# Cysteine synthase (LOC100280321) in Zea mays

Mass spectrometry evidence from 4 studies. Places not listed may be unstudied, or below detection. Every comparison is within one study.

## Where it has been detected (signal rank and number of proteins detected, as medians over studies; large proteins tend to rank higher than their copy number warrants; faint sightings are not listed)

leaf	#400 of 1500 (2 studies, 330 to 460)
leaf (Zea mays with Bipolaris maydis)	#380 of 680 (1 study)
root	#1100 of 3100 (2 studies, 330 to 1900)

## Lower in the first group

leaves of popcorn inbred line P2 (high nitrogen use efficiency) at V6 stage | low nitrogen (10% N) vs high nitrogen (100% N) | 1.7x (n=3)
leaves of popcorn inbred line L80 (low nitrogen use efficiency) at V6 stage | low nitrogen (10% N) vs high nitrogen (100% N) | 1.8x (n=3)
roots of popcorn inbred line P2 (high nitrogen use efficiency) at V6 stage | low nitrogen (10% N) vs high nitrogen (100% N) | 2.1x (n=3)